**FLASH FLASH ortholog, isoform A in Drosophila melanogaster**

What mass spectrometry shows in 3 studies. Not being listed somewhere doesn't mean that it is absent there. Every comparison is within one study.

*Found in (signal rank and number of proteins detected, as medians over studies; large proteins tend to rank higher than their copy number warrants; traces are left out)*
* S2R+ cells  rank 2900 of 4200 (1 study)
* testis  rank 3700 of 5700 (1 study)

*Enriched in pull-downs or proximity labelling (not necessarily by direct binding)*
* dSTING-MiniTurbo pull-down vs EGFP control [streptavidin pull-downs of biotinylated proteins from Drosophila S2 cells]: 4.7× (n=6)